## ANKRD1 – ankyrin repeat domain 1 (cardiac muscle) in Equus caballus

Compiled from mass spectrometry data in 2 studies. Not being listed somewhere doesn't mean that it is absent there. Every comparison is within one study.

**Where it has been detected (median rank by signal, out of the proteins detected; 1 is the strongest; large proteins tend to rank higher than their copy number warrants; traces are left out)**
left ventricle — #630 of 4500 (1 study)
left atrium — #670 of 4500 (1 study)
right ventricle — #880 of 4600 (1 study)
right atrium — #1400 of 3900 (2 studies, 820 to 2000)